== Proteome of a cytoskeleton-enriched fraction from Toxoplasma gondii RH tachyzoites (rows 1–243 of 975) ==

Tachyzoites are the fast-replicating, invasive stage of Toxoplasma gondii, the apicomplexan parasite that causes toxoplasmosis. Here a fraction enriched in the tachyzoite cytoskeleton was isolated and its proteins quantified in absolute amounts. This cytoskeleton includes the inner membrane complex (IMC), a layer of flattened vesicles underlying the plasma membrane and supported by alveolin intermediate-filament proteins, along with microtubules and the actomyosin motor (glideosome) that drives gliding motility and host-cell invasion.

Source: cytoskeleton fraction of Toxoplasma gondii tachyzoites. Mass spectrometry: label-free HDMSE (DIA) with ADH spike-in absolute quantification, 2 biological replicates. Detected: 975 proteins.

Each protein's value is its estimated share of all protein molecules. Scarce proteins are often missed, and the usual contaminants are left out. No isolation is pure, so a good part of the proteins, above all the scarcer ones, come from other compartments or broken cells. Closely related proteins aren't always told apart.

- TGGT1_288650 (Dense granule protein GRA12) [S7VY87] [19000 ppm]
- TGGT1_239260 (Histone H4) [A0A125YHU3] [18000 ppm]
- TGGT1_235470 (Myosin A) [S7W634] [17000 ppm]
- TGGT1_231640 (Alveolin domain containing intermediate filament IMC1) [A0A125YFV6] [15000 ppm]
- TGGT1_219320 (Acid phosphatase GAP50) [S7V1S3] [14000 ppm]
- TGGT1_249900 (Putative adenine nucleotide translocator) [A0A125YLS5] [13000 ppm]
- TGGT1_309120 (Ribosomal protein RPL4) [A0A125YTR1] [12000 ppm]
- TGGT1_266960 (Tubulin beta chain) [A0A125YWG4] [11000 ppm]
- TGGT1_411760 (Actin) [S7VNC9] [10000 ppm]
- TGGT1_313380 (Uncharacterized protein) [A0A125YKB3] [9400 ppm]
- TGGT1_245460 (40S ribosomal protein S8) [S7WHE0] [9300 ppm]
- TGGT1_316400B (Tubulin alpha chain) [S7UL74] [8800 ppm]
- TGGT1_232410 (PDI family protein) [A0A125YMM2] [8600 ppm]
- TGGT1_261950 (ATP synthase subunit beta) [A0A125YYY4] [8500 ppm]
- TGGT1_324600 (Heat shock protein) [S7V3T7] [8500 ppm]
- TGGT1_273760 (Heat shock protein HSP70) [A0A125YP12] [8200 ppm]
- TGGT1_263300 (Eukaryotic porin protein) [A0A125YUJ9] [8200 ppm]
- TGGT1_218260 (Histone H3) [A0A125YLK7] [8000 ppm]
- TGGT1_363030 (Rhoptry protein ROP8) [A0A125YM50] [8000 ppm]
- TGGT1_231630 (Alveolin domain containing intermediate filament IMC4) [A0A125YPY9] [7800 ppm]
- TGGT1_203310 (Dense granule protein GRA7) [A0A125YVB8] [7600 ppm]
- TGGT1_230160 (RRM domain-containing protein) [A0A125YR22] [7500 ppm]
- TGGT1_231160 (Uncharacterized protein) [S7WIF1] [7400 ppm]
- TGGT1_292130 (Ribosomal protein RPL13A) [A0A125YU05] [7400 ppm]
- TGGT1_290950 (Clathrin heavy chain) [A0A125YSB0] [6800 ppm]
- TGGT1_278990 (Putative phosphate carrier) [A0A125YTR2] [6800 ppm]
- TGGT1_311720 (Chaperonin protein BiP) [A0A125YJG4] [6700 ppm]
- TGGT1_209030 (Actin ACT1) [A0A125YH17] [6600 ppm]
- TGGT1_286420A (Elongation factor 1-alpha) [S7W358] [6500 ppm]
- TGGT1_204020 (Ribosomal protein RPL8) [A0A125YV56] [6400 ppm]
- TGGT1_309820 (Ribosomal protein RPL11) [A0A125YTH4] [6400 ppm]
- TGGT1_232710 (40S ribosomal protein S3a) [A0A125YZM8] [6300 ppm]
- TGGT1_221620 (Tubulin beta chain) [A0A125YYZ4] [6300 ppm]
- TGGT1_314810 (Ribosomal protein RPL7) [A0A125YUF5] [6100 ppm]
- TGGT1_300100 (Rhoptry neck protein RON2) [S7UGV9] [6000 ppm]
- TGGT1_232300 (Ribosomal protein RPS3) [S7V3B5] [6000 ppm]
- TGGT1_295125 (Rhoptry protein ROP4) [S7UI50] [5900 ppm]
- TGGT1_263700 (Ribosomal protein RPS14) [S7W6D1] [5900 ppm]
- TGGT1_248700 (Alveolin domain containing intermediate filament IMC12) [S7WGS9] [5900 ppm]
- TGGT1_210690 (40S ribosomal protein S6) [A0A125YZ10] [5900 ppm]
- TGGT1_216000 (Alveolin domain containing intermediate filament IMC3) [A0A125YIN0] [5900 ppm]
- TGGT1_257680 (Myosin light chain MLC1) [A0A125YYD3] [5800 ppm]
- TGGT1_266060 (40S ribosomal protein SA) [A0A125YJG1] [5500 ppm]
- TGGT1_311470 (Rhoptry neck protein RON5) [S7W8Q7] [5100 ppm]
- TGGT1_220950 (Mitochondrial association factor 1) [S7ULI1] [5000 ppm]
- TGGT1_269442 (Putative calmodulin) [S7V4T6] [5000 ppm]
- TGGT1_410360 (Putative transmembrane protein) [S7ULN4] [4800 ppm]
- TGGT1_238010 (Ribosomal protein RPL23A) [S7W653] [4800 ppm]
- TGGT1_305520 (Ribosomal protein RPS2) [A0A125YUG2] [4800 ppm]
- TGGT1_320050 (Ribosomal protein RPL5) [A0A125YYH7] [4700 ppm]
- TGGT1_289750 (Ribosomal-ubiquitin protein RPL40) [A0A125YNY4] [4600 ppm]
- TGGT1_234450 (Ribosomal protein RPS15A) [S7UWC7] [4600 ppm]
- TGGT1_233460 (SAG-related sequence SRS29B) [A0A125YG48] [4600 ppm]
- TGGT1_262670 (60S ribosomal protein L18a) [A0A125YSP4] [4500 ppm]
- TGGT1_267400 (Ribosomal protein RPL32) [A0A125YTP3] [4500 ppm]
- TGGT1_225080 (Ribosomal protein RPS18) [A0A125YQT9] [4500 ppm]
- TGGT1_205250 (Rhoptry protein ROP18) [A0A125YQA8] [4400 ppm]
- TGGT1_218280 (Putative eukaryotic porin) [S7V1F0] [4300 ppm]
- TGGT1_269885A (Rhoptry metalloprotease toxolysin TLN1) [S7V3X7] [4200 ppm]
- TGGT1_231410 (Uncharacterized protein) [S7V2T0] [4200 ppm]
- TGGT1_212300 (Transmembrane protein) [A0A125YNH9] [4200 ppm]
- TGGT1_216880 (Guanine nucleotide-binding protein) [A0A125YYR8] [4200 ppm]
- TGGT1_251870 (Histone H2B) [A0A125YW36] [4200 ppm]
- TGGT1_249250 (Ribosomal protein RPL35A) [A0A125YPQ6] [4100 ppm]
- TGGT1_306060 (Rhoptry neck protein RON8) [A0A125YNG1] [4100 ppm]
- TGGT1_410370 (Putative transmembrane protein) [S7VU98] [4100 ppm]
- TGGT1_239100 (40S ribosomal protein S7) [A0A125YZ18] [4000 ppm]
- TGGT1_243950 (Putative prohibitin) [A0A125YRG2] [4000 ppm]
- TGGT1_204400 (ATP synthase subunit alpha) [S7UU80] [4000 ppm]
- TGGT1_308090 (Rhoptry protein ROP5) [A0A125YX85] [4000 ppm]
- TGGT1_218410 (60S acidic ribosomal protein P0) [A0A125YFP0] [3900 ppm]
- TGGT1_300200 (Histone H2A) [A0A125YP80] [3800 ppm]
- TGGT1_262620 (RNA recognition motif-containing protein) [A0A125YHM1] [3700 ppm]
- TGGT1_209910 (Histone H2B) [A0A125YMF4] [3600 ppm]
- TGGT1_230210 (Alveolin domain containing intermediate filament IMC10) [S7WBA5] [3500 ppm]
- TGGT1_215460 (40S ribosomal protein S24) [S7UQS1] [3500 ppm]
- TGGT1_263040 (Ribosomal protein RPS16) [S7UY71] [3500 ppm]
- TGGT1_318160 (MSP (Major sperm protein) domain-containing protein) [S7UKE9] [3400 ppm]
- TGGT1_261570 (Ribosomal protein RPL7A) [A0A125YW74] [3400 ppm]
- TGGT1_212290 (Ribosomal protein RPS19) [S7UVX4] [3300 ppm]
- TGGT1_243570 (40S ribosomal protein S26) [A0A125YVY8] [3300 ppm]
- TGGT1_261250 (Histone H2A) [S7UYT4] [3300 ppm]
- TGGT1_288720 (Ribosomal protein RPL10) [A0A125YSQ3] [3200 ppm]
- TGGT1_313390 (Ribosomal protein RPL6) [S7UT72] [3200 ppm]
- TGGT1_308860 (Uncharacterized protein) [S7UT19] [3200 ppm]
- TGGT1_228470 (Ribosomal protein L15) [A0A125YX54] [3200 ppm]
- TGGT1_271050 (SAG-related sequence SRS34A) [A0A125YVU5] [3100 ppm]
- TGGT1_270380 (Ribosomal protein RPS13) [S7V498] [3100 ppm]
- TGGT1_269885B (Rhoptry metalloprotease toxolysin TLN1) [S7V463] [3100 ppm]
- TGGT1_311230 (Transmembrane protein) [S7UU25] [3100 ppm]
- TGGT1_288380 (Heat shock protein HSP90) [A0A125YVB6] [3100 ppm]
- TGGT1_250770 (Putative eukaryotic initiation factor-4A) [A0A125YLG0] [3100 ppm]
- TGGT1_309600 (Uncharacterized protein) [S7UT46] [3100 ppm]
- TGGT1_249990 (Microtubule-binding protein) [S7V0P7] [2900 ppm]
- TGGT1_233100 (SPFH domain / Band 7 family protein) [A0A125YWW3] [2800 ppm]
- MAG1 (MAG1 protein) [S7V482] [2800 ppm]
- TGGT1_247470 (Putative nucleolar protein) [A0A125YGZ6] [2800 ppm]
- TGGT1_312270 (Rhoptry protein ROP13) [A0A125YQ57] [2800 ppm]
- TGGT1_261580 (Histone H2A) [A0A125YFR2] [2700 ppm]
- TGGT1_286580 (Serine aminopeptidase S33 domain-containing protein) [S7UP07] [2700 ppm]
- TGGT1_223920 (Rhoptry neck protein RON3) [S7UWM8] [2700 ppm]
- TGGT1_217680 (Uncharacterized protein) [S7V1J5] [2600 ppm]
- TGGT1_244560 (Putative heat shock protein 90) [S7VTT7] [2600 ppm]
- TGGT1_260260 (Ribosomal protein RPP1) [A0A125YWZ1] [2500 ppm]
- TGGT1_264040 (Uncharacterized protein) [S7UXU8] [2500 ppm]
- TGGT1_263520 (Microtubule associated protein SPM1) [S7UXQ8] [2500 ppm]
- TGGT1_249850 (GAP40 protein) [A0A125YP05] [2500 ppm]
- TGGT1_236650 (DEAD (Asp-Glu-Ala-Asp) box polypeptide 17) [A0A125YWJ5] [2500 ppm]
- TGGT1_269980 (Putative preprotein translocase Sec61) [A0A125YSW3] [2400 ppm]
- TGGT1_227360 (Ribosomal protein RPL3) [A0A125YQV1] [2400 ppm]
- TGGT1_246580 (Transmembrane protein) [S7W9K2] [2400 ppm]
- TGGT1_297810 (Uncharacterized protein) [S7UKR8] [2400 ppm]
- TGGT1_258470 (Inner membrane complex protein 24) [A0A125YLP8] [2300 ppm]
- TGGT1_232130 (Uncharacterized protein) [S7WBP6] [2300 ppm]
- TGGT1_213350 (Ribosomal protein RPS15) [A0A125YHZ1] [2300 ppm]
- TGGT1_209290 (Ribosomal protein RPS28) [S7UIH9] [2300 ppm]
- TGGT1_310780 (Dense granule protein GRA4) [S7UT91] [2200 ppm]
- TGGT1_260540 (Alveolin domain containing intermediate filament IMC14) [S7UYY7] [2200 ppm]
- TGGT1_295110 (Rhoptry protein ROP7) [A0A125YJ16] [2200 ppm]
- TGGT1_214220 (Uncharacterized protein) [S7UR95] [2200 ppm]
- TGGT1_263090 (14-3-3 protein) [A0A125YLJ3] [2100 ppm]
- TGGT1_230850 (Uncharacterized protein) [S7V2A2] [2100 ppm]
- TGGT1_229670 (Ribosomal protein RPS23) [A0A125YRX1] [2100 ppm]
- TGGT1_248480 (Ribosomal protein RPS9) [A0A125YWF5] [2100 ppm]
- TGGT1_254720 (Dense granule protein GRA8) [A0A125YYI5] [2100 ppm]
- TGGT1_236580 (Prp31-15.5k-U4 Snrna Complex family protein) [S7VZI5] [2100 ppm]
- TGGT1_205510 (Putative nucleolar protein 5) [S7UUJ5] [2000 ppm]
- TGGT1_310490 (Ribosomal protein RPL27A) [A0A125YTM1] [2000 ppm]
- TGGT1_319920 (Dihydrolipoamide acetyltransferase component of pyruvate dehydrogenase complex) [S7UK76] [2000 ppm]
- TGGT1_229010 (Rhoptry neck protein RON4) [S7WIC1] [2000 ppm]
- TGGT1_271930 (Inner membrane complex protein 20) [S7V4M0] [2000 ppm]
- TGGT1_258870B (Transmembrane protein) [S7W7E3] [2000 ppm]
- TGGT1_238250 (60S ribosomal protein L36) [A0A125YHS1] [1900 ppm]
- TGGT1_289530 (Ribosomal protein RPL19) [A0A125YMW0] [1900 ppm]
- TGGT1_294620 (Eukaryotic translation initiation factor 3 subunit C) [A0A125YXE7] [1900 ppm]
- GAP45 (GAP45 protein) [A0A125YXT6] [1900 ppm]
- TGGT1_229920 (Transmembrane protein) [S7V2H1] [1900 ppm]
- TGGT1_263050 (60S ribosomal protein L13) [S7UXX9] [1900 ppm]
- TGGT1_209720 (TMEM205-like domain-containing protein) [A0A125YSM3] [1900 ppm]
- TGGT1_220100 (Phosphoribosylpyrophosphate synthetase) [S7VVA0] [1800 ppm]
- TGGT1_254440 (Ribosomal protein RPL12) [A0A125YT48] [1800 ppm]
- TGGT1_289540 (Uncharacterized protein) [A0A125YZN8] [1800 ppm]
- TGGT1_222220 (Alveolin domain containing intermediate filament IMC7) [A0A125YVP0] [1800 ppm]
- TGGT1_273520 (Eukaryotic translation initiation factor 3 subunit E) [A0A125YQR1] [1800 ppm]
- TGGT1_227280 (Dense granule protein GRA3) [A0A125YJQ7] [1700 ppm]
- TGGT1_219270 (Multi-pass transmembrane protein) [A0A125YRY2] [1700 ppm]
- TGGT1_300000 (Ribosomal protein RPL18) [A0A125YRB0] [1700 ppm]
- TGGT1_284560 (Ribosomal protein RPL9) [A0A125YRM1] [1700 ppm]
- TGGT1_266080 (Uncharacterized protein) [S7VW43] [1700 ppm]
- TGGT1_258580 (Rhoptry protein ROP17) [S7W7J7] [1700 ppm]
- TGGT1_273460 (Eukaryotic translation initiation factor 3 subunit L) [A0A125YVE2] [1700 ppm]
- TGGT1_294200 (Glucose-6-phosphate 1-dehydrogenase) [A0A125YWK6] [1700 ppm]
- TGGT1_305050 (Putative calmodulin) [A0A125YT25] [1700 ppm]
- TGGT1_289780 (Putative ATP-dependent hsl protease ATP-binding subunit hslU) [S7UQ62] [1700 ppm]
- TGGT1_234420 (ATPase_ AAA family protein) [S7W4G4] [1700 ppm]
- TGGT1_215470 (Ribosomal protein) [A0A125YJN6] [1700 ppm]
- TGGT1_231960 (Putative omega secalin) [S7WBR2] [1600 ppm]
- TGGT1_297070 (Alpha-carbonic anhydrase domain-containing protein) [A0A125YMC5] [1600 ppm]
- TGGT1_284540 (ATP synthase F1_ delta subunit protein) [A0A125YKF8] [1600 ppm]
- TGGT1_309560 (Nmda receptor glutamate-binding chain) [S7US63] [1600 ppm]
- TGGT1_223390 (Putative activating signal cointegrator 1 complex subunit 3 family 1 ASCC3L1) [S7W4M7] [1600 ppm]
- TGGT1_222860 (Eukaryotic translation initiation factor 3 subunit B) [A0A125YS98] [1600 ppm]
- TGGT1_279100 (Transmembrane protein) [S7UGI9] [1600 ppm]
- TGGT1_259630 (Uncharacterized protein) [S7UY65] [1600 ppm]
- TGGT1_291960 (Rhoptry kinase family protein ROP40 (Incomplete catalytic triad)) [S7UNX9] [1500 ppm]
- TGGT1_226570 (Uncharacterized protein) [A0A125YGY8] [1500 ppm]
- TGGT1_295360 (Inner membrane complex protein 18) [A0A125YNR7] [1500 ppm]
- TGGT1_224850 (Polyadenylate-binding protein) [S7UWI4] [1500 ppm]
- TGGT1_320210 (WD domain_ G-beta repeat domain containing protein) [A0A125YIX6] [1500 ppm]
- TGGT1_207440 (Ribosomal protein RPS4) [A0A125YYJ0] [1500 ppm]
- TGGT1_207840 (Ribosomal protein RPS17) [A0A125YWE7] [1500 ppm]
- TGGT1_239760 (Ribosomal protein RPL22) [A0A125YT45] [1500 ppm]
- TGGT1_264610 (RNA recognition motif-containing protein) [A0A125YIU3] [1500 ppm]
- TGGT1_262050 (Rhoptry kinase family protein ROP39) [S7UY96] [1500 ppm]
- TGGT1_266070 (Ribosomal protein RPL31) [A0A125YYY2] [1400 ppm]
- TGGT1_225730 (Putative membrane protein) [A0A125YLN4] [1400 ppm]
- TGGT1_313430 (Nucleoporin FG repeat region protein) [S7UT68] [1400 ppm]
- TGGT1_216670 (FUSE-binding protein 2 / KH-type splicing regulatory protein) [S7VUJ0] [1400 ppm]
- TGGT1_282055 (Protein phosphatase PP2C-hn) [S7UW79] [1400 ppm]
- TGGT1_227810 (Rhoptry kinase family protein ROP11 (Incomplete catalytic triad)) [S7W5X8] [1400 ppm]
- TGGT1_321500 (RNA recognition motif-containing protein) [A0A125YP61] [1400 ppm]
- TGGT1_309590 (Rhoptry protein ROP1) [S7W7R3] [1400 ppm]
- TGGT1_258410 (Photosensitized INA-labeled protein PHIL1) [A0A125YLU9] [1300 ppm]
- TGGT1_286080 (Elongation factor 2 family protein) [S7UP08] [1300 ppm]
- TGGT1_236210 (Putative peptidase M16 family potein) [S7W617] [1300 ppm]
- TGGT1_299050 (Ribosomal protein RPL17) [A0A125YQZ7] [1300 ppm]
- TGGT1_271888 (Putative 3-ketoacyl-CoA reductase) [A0A125YR36] [1300 ppm]
- TGGT1_268835 (Uncharacterized protein) [S7V493] [1300 ppm]
- TGGT1_258950 (Lectin family protein) [S7UYG3] [1300 ppm]
- TGGT1_283510 (IMC-associated protein 1) [S7W2S3] [1300 ppm]
- TGGT1_221210 (Peptidyl-prolyl cis-trans isomerase) [A0A125YG57] [1300 ppm]
- TGGT1_306670 (NADH-ubiquinone reductase complex 1 MLRQ subunit) [S7VQY2] [1300 ppm]
- TGGT1_267060 (Ribosomal protein RPL14) [S7VPP6] [1300 ppm]
- TGGT1_313560 (Putative 60S ribosomal protein L7a) [A0A125YHF8] [1300 ppm]
- TGGT1_262920 (Trypsin domain-containing protein) [S7UXW4] [1300 ppm]
- TGGT1_269190 (Glyceraldehyde-3-phosphate dehydrogenase GAPDH2) [S7WDK9] [1200 ppm]
- TGGT1_246550 (Aspartyl protease ASP3) [A0A125YUQ4] [1200 ppm]
- TGGT1_220240 (Transmembrane protein) [S7UH01] [1200 ppm]
- TGGT1_248740 (Uncharacterized protein) [S7V131] [1200 ppm]
- TGGT1_310440 (Membrane occupation and recognition nexus protein MORN1) [A0A125YJY7] [1200 ppm]
- TGGT1_286590 (Microtubule associated protein SPM2) [S7VWS9] [1200 ppm]
- TGGT1_293690 (Profilin) [S7UIQ6] [1200 ppm]
- TGGT1_205470 (Putative translation elongation factor 2 family protein) [A0A125YJ59] [1200 ppm]
- TGGT1_225260 (DNA-directed RNA polymerase subunit) [S7UWI2] [1200 ppm]
- TGGT1_309760 (Uncharacterized protein) [S7US82] [1200 ppm]
- TGGT1_244200 (Putative 2-oxoglutarate dehydrogenase e1 component_ mitochondrial) [S7UEM2] [1100 ppm]
- TGGT1_208830 (Uncharacterized protein) [A0A125YGU3] [1100 ppm]
- TGGT1_248340 (GTP-binding nuclear protein) [S7V0L0] [1100 ppm]
- TGGT1_230940 (Uncharacterized protein) [S7V277] [1100 ppm]
- TGGT1_213670 (Formation of crista junctions protein 1) [S7W3J7] [1100 ppm]
- TGGT1_228170 (Inner membrane complex protein IMC2A) [S7UX86] [1100 ppm]
- TGGT1_250820 (Uncharacterized protein) [S7V028] [1100 ppm]
- TGGT1_255260 (Apical membrane antigen AMA1) [S7WI53] [1100 ppm]
- TGGT1_251540 (Dense granule protein GRA9) [A0A125YWK4] [1100 ppm]
- TGGT1_255190 (Myosin C) [S7WI35] [1100 ppm]
- TGGT1_278290 (Toxoplasma gondii family A protein) [S7UZV5] [1100 ppm]
- TGGT1_219850 (Prolyl-tRNA synthetase (ProRS)) [S7V2A6] [1100 ppm]
- TGGT1_254300 (Uncharacterized protein) [S7VVJ4] [1100 ppm]
- TGGT1_260440 (Nuclear factor NF3) [S7UYY1] [1100 ppm]
- TGGT1_230420 (Sarco/endoplasmic reticulum Ca2+-ATPase) [A0A125YSA2] [1100 ppm]
- TGGT1_209800 (Formate/nitrite transporter protein) [A0A125YSC6] [1000 ppm]
- TGGT1_309810 (Ribosomal protein RPP2) [A0A125YFT3] [1000 ppm]
- TGGT1_268850 (Enolase 2) [A0A125YLV4] [1000 ppm]
- TGGT1_239740 (Dense granule protein GRA14) [A0A125YJW1] [1000 ppm]
- TGGT1_246540 (Cytochrome c1_ heme protein) [S7W9J5] [1000 ppm]
- TGGT1_305340 (Corepressor complex CRC230) [S7VWG3] [1000 ppm]
- TGGT1_286630 (Redoxin domain-containing protein) [S7VWS3] [1000 ppm]
- TGGT1_235970 (Putative eukaryotic initiation factor-2 gamma) [A0A125YRD1] [1000 ppm]
- TGGT1_240600 (Putative chaperonin cpn60) [S7W6R0] [1000 ppm]
- TGGT1_286600 (Uncharacterized protein) [S7UP66] [1000 ppm]
- TGGT1_297745 (NUP210 Ig-like domain-containing protein) [S7UJY5] [990 ppm]
- TGGT1_286530 (Transmembrane protein) [A0A125YG08] [980 ppm]
- TGGT1_262690 (Ribosomal protein RPL27) [S7UYE2] [980 ppm]
- TGGT1_263070 (CMGC kinase_ CK2 family) [S7WDT1] [980 ppm]
- TGGT1_221380 (Alba 1) [A0A125YMA6] [960 ppm]
- TGGT1_299780 (Transmembrane protein) [A0A125YGU0] [960 ppm]
- TGGT1_254570 (Uncharacterized protein) [S7VVM5] [950 ppm]
- TGGT1_226000 (Putative ATP synthase) [A0A125YRE2] [950 ppm]
- TGGT1_205580 (Nuclear factor NF4) [A0A125YNJ4] [950 ppm]
- TGGT1_411470 (Putative transmembrane protein) [S7UG13] [940 ppm]
- TGGT1_244370 (Putative TDC1) [S7UFY7] [940 ppm]
- TGGT1_311430 (Fibrillarin) [S7UTZ7] [940 ppm]
- TGGT1_272290 (Pyruvate dehydrogenase complex subunit PD-HE1Beta) [S7V366] [940 ppm]

Near the top are the alveolins IMC1, IMC3, IMC4 and IMC12, tubulins, actin and the glideosome components myosin A, MLC1 and GAP50. Secretory-organelle proteins such as GRA12, GRA7, ROP8, ROP4, RON2 and RON5 also rank high. Abundant histones, ribosomal proteins and mitochondrial carriers and porin show that the preparation is enriched rather than pure cytoskeleton. Values are each protein's share of the total quantified protein, not absolute amounts.